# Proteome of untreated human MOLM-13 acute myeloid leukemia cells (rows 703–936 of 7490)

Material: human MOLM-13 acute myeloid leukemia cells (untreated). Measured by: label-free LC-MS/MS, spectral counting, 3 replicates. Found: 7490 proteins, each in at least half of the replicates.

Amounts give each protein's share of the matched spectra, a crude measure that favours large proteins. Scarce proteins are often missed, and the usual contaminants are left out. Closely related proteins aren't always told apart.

| Symbol | Amount (%) |
| --- | --- |
| NUP214 | 0.032 |
| UBTF | 0.032 |
| NIT2 | 0.032 |
| NSUN2 | 0.032 |
| ACIN1 | 0.032 |
| LARP1 | 0.032 |
| EIF6 | 0.032 |
| VAPA | 0.032 |
| EFHD2 | 0.032 |
| RPL10 | 0.032 |
| NDUFS3 | 0.032 |
| RPL23A | 0.032 |
| MDC1 | 0.031 |
| NLN | 0.031 |
| ATP13A1 | 0.031 |
| RAB7A | 0.031 |
| ACSL1 | 0.031 |
| ZC3HAV1 | 0.031 |
| ADSL | 0.031 |
| HDAC2 | 0.031 |
| SEC63 | 0.031 |
| NDUFS2 | 0.031 |
| SCP2 | 0.031 |
| TRIM25 | 0.031 |
| AHSA1 | 0.031 |
| SAFB | 0.031 |
| TOMM22 | 0.031 |
| NUCB2 | 0.031 |
| MTHFD1L | 0.031 |
| MTHFD2 | 0.031 |
| CAPNS1 | 0.031 |
| RNPEP | 0.031 |
| CARS1 | 0.031 |
| LYPLA1 | 0.03 |
| S100A11 | 0.03 |
| RPL14 | 0.03 |
| WBP11 | 0.03 |
| GFM1 | 0.03 |
| SH3BGRL3 | 0.03 |
| SRP54 | 0.03 |
| MAPK14 | 0.03 |
| WASHC2A | 0.03 |
| MCCC2 | 0.03 |
| ATP2A2 | 0.03 |
| SRSF6 | 0.03 |
| VAT1 | 0.03 |
| HK2 | 0.03 |
| SORD | 0.03 |
| KPNA3 | 0.03 |
| BTK | 0.03 |
| NACA | 0.03 |
| LMAN2 | 0.03 |
| PSMB3 | 0.03 |
| CSTF3 | 0.03 |
| BCAT1 | 0.03 |
| HNRNPH3 | 0.03 |
| ALDOC | 0.03 |
| TWF2 | 0.03 |
| PSMB1 | 0.03 |
| DDX42 | 0.03 |
| IARS2 | 0.03 |
| INTS1 | 0.03 |
| EIF3F | 0.03 |
| AP2B1 | 0.03 |
| FKBP5 | 0.029 |
| EEA1 | 0.029 |
| UBE2V2 | 0.029 |
| USO1 | 0.029 |
| RPL38 | 0.029 |
| TCERG1 | 0.029 |
| RPL18A | 0.029 |
| MAPK1 | 0.029 |
| MYCBP2 | 0.029 |
| DKC1 | 0.029 |
| PPP1R7 | 0.029 |
| SAE1 | 0.029 |
| CACYBP | 0.029 |
| DNAJC7 | 0.029 |
| RAP1B | 0.029 |
| HCFC1 | 0.029 |
| RAB2A | 0.029 |
| SEPTIN2 | 0.029 |
| GTF2F1 | 0.029 |
| GOT2 | 0.029 |
| BID | 0.029 |
| SRM | 0.029 |
| GOT1 | 0.029 |
| NDUFA9 | 0.029 |
| FEN1 | 0.029 |
| UCHL5 | 0.029 |
| STK10 | 0.029 |
| NAMPT | 0.029 |
| DDX27 | 0.028 |
| PMPCA | 0.028 |
| CDKN2C | 0.028 |
| HDHD5 | 0.028 |
| AHCTF1 | 0.028 |
| NUP133 | 0.028 |
| ABCF2 | 0.028 |
| PSMA6 | 0.028 |
| GNL3 | 0.028 |
| PGM1 | 0.028 |
| LRRC47 | 0.028 |
| BZW1 | 0.028 |
| GGH | 0.028 |
| RPS11 | 0.028 |
| DDX24 | 0.028 |
| RPS15A | 0.028 |
| SNRPG | 0.028 |
| DCTN1 | 0.028 |
| ELMO1 | 0.028 |
| PRPF40A | 0.028 |
| GRB2 | 0.028 |
| PSMD12 | 0.028 |
| HAT1 | 0.028 |
| PM20D2 | 0.028 |
| XPNPEP1 | 0.028 |
| NP_001188408.1 | 0.028 |
| EIF3M | 0.028 |
| VRK1 | 0.028 |
| PAIP2 | 0.028 |
| SOD1 | 0.028 |
| PSMA2 | 0.028 |
| CEBPZ | 0.028 |
| LUC7L3 | 0.028 |
| ABRACL | 0.028 |
| SEPTIN9 | 0.028 |
| EHD1 | 0.028 |
| EIF3H | 0.028 |
| SLC1A5 | 0.028 |
| RPN2 | 0.028 |
| PSMA4 | 0.027 |
| NSFL1C | 0.027 |
| COPE | 0.027 |
| RB1 | 0.027 |
| APEH | 0.027 |
| THRAP3 | 0.027 |
| MICAL1 | 0.027 |
| RPL8 | 0.027 |
| SNRPF | 0.027 |
| DEK | 0.027 |
| SRPRA | 0.027 |
| EIF3J | 0.027 |
| PYGB | 0.027 |
| SART1 | 0.027 |
| BCAP31 | 0.027 |
| STK26 | 0.027 |
| AP2A1 | 0.027 |
| STAT3 | 0.027 |
| CPSF1 | 0.027 |
| POLR1A | 0.027 |
| APMAP | 0.027 |
| SYMPK | 0.027 |
| HSPBP1 | 0.027 |
| ANXA4 | 0.027 |
| GMFG | 0.027 |
| GLO1 | 0.027 |
| AFG3L2 | 0.027 |
| NUDT21 | 0.027 |
| RANBP1 | 0.027 |
| IDE | 0.027 |
| COX5B | 0.026 |
| CTSC | 0.026 |
| BAZ1B | 0.026 |
| RPS6KA1 | 0.026 |
| SAMHD1 | 0.026 |
| RPL21 | 0.026 |
| ST13 | 0.026 |
| CDK1 | 0.026 |
| RHOA | 0.026 |
| LSM4 | 0.026 |
| FTSJ3 | 0.026 |
| RPS6 | 0.026 |
| HADH | 0.026 |
| UNC45A | 0.026 |
| BIRC6 | 0.026 |
| PSMD4 | 0.026 |
| PSMD13 | 0.026 |
| SON | 0.026 |
| GLS | 0.026 |
| G3BP2 | 0.026 |
| ANP32E | 0.026 |
| RPS28 | 0.026 |
| PSMB4 | 0.026 |
| BZW2 | 0.026 |
| DDRGK1 | 0.026 |
| CCDC47 | 0.026 |
| RAP1GDS1 | 0.026 |
| API5 | 0.026 |
| DCPS | 0.026 |
| ARCN1 | 0.026 |
| VBP1 | 0.026 |
| ARPC4 | 0.026 |
| PRPF3 | 0.026 |
| DNAJC2 | 0.026 |
| GSTK1 | 0.026 |
| HINT1 | 0.026 |
| ECHDC1 | 0.026 |
| RIF1 | 0.026 |
| NP_005710.1 | 0.026 |
| NUP107 | 0.026 |
| SRSF2 | 0.026 |
| COPS4 | 0.026 |
| SNW1 | 0.026 |
| ROCK1 | 0.026 |
| CORO1C | 0.026 |
| RAB44 | 0.026 |
| FSCN1 | 0.026 |
| XP_003960453.1 | 0.026 |
| HP1BP3 | 0.025 |
| ATXN10 | 0.025 |
| CNN2 | 0.025 |
| UBE2N | 0.025 |
| MOGS | 0.025 |
| FKBP1A | 0.025 |
| PDS5B | 0.025 |
| HDAC1 | 0.025 |
| UTP14A | 0.025 |
| VCPIP1 | 0.025 |
| PSMB8 | 0.025 |
| SRP68 | 0.025 |
| HMGA1 | 0.025 |
| CCAR1 | 0.025 |
| IKBKB | 0.025 |
| GATAD2A | 0.025 |
| MRI1 | 0.025 |
| XPO7 | 0.025 |
| ITGB1 | 0.025 |
| NUP160 | 0.025 |
| UTP20 | 0.025 |
| SEPTIN11 | 0.025 |
| SERPINB8 | 0.025 |
| HNRNPH2 | 0.025 |
| PBRM1 | 0.025 |